== Rhodotorula toruloides RHTO_02079 (Adenylyl-sulfate kinase) ==

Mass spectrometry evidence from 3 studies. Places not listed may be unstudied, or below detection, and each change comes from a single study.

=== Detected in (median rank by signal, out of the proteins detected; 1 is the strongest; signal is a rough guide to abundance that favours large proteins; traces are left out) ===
cultured cells [rank 210 of 2800 (3 studies, 180 to 460)]

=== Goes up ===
Rhodotorula toruloides cells grown on xylose in batch bioreactors | adapted strain with 20 mmol/L H2O2 (171 h) vs parental strain without H2O2 (168 h), both in late stationary phase | 1.9x (n=3)

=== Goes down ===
Rhodotorula toruloides cells grown on xylose in batch bioreactors | 120 h stationary phase vs 48 h exponential phase | 2.4x (n=3)
Rhodotorula toruloides cells grown on xylose in batch bioreactors | 168 h late stationary phase vs 48 h exponential phase | 2.7x (n=3)
Rhodotorula toruloides CCT 7815 cells grown in batch bioreactors in chemically defined mineral medium | xylose vs glucose as carbon source, exponential phase | 3.7x (n=2)